**Host proteins co-purifying with HA-tagged HCV envelope protein E2 in human Huh-7.5 hepatoma cells (IP buffer)**

E2 is the hepatitis C virus envelope glycoprotein that folds in the endoplasmic reticulum and is built into new virions. Huh-7.5 hepatoma cells were transfected with RNA of a functional Jc1 virus carrying an HA tag in E2, and E2 complexes were captured with anti-HA antibody 48 hours later. Pull-downs from cells carrying untagged Jc1 served as the background control, processed in one of two immunoprecipitation buffer conditions.

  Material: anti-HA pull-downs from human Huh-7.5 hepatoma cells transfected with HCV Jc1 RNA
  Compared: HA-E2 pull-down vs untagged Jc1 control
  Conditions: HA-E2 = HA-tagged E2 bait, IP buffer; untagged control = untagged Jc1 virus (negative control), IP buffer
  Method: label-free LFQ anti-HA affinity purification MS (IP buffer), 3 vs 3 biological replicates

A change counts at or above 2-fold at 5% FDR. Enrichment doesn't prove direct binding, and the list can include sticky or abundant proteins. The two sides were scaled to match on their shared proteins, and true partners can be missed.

Of 2096 proteins compared, 6 were enriched.

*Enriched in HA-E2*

| gene name | fold change | consistent replicates | q |
| --- | --- | --- | --- |
| SPCS2 | 44x | 3/3 | 0.04 |
| FBXO2 | 22x | 3/3 | 0.03 |
| CANX | 19x | 3/3 | 0.03 |
| PON2 | 12x | 3/3 | 0.03 |
| TMX2 | 8.3x | 3/3 | 0.03 |
| HSPA5 | 3x | 3/3 | 0.04 |

The enriched host proteins are almost all endoplasmic reticulum folding and processing factors: the signal peptidase subunit SPCS2, the lectin chaperone calnexin, the chaperone BiP (HSPA5) and the thioredoxin-like TMX2, consistent with E2 maturing in the ER. FBXO2 is an F-box protein that recognises high-mannose glycoproteins, fitting a heavily glycosylated viral envelope protein.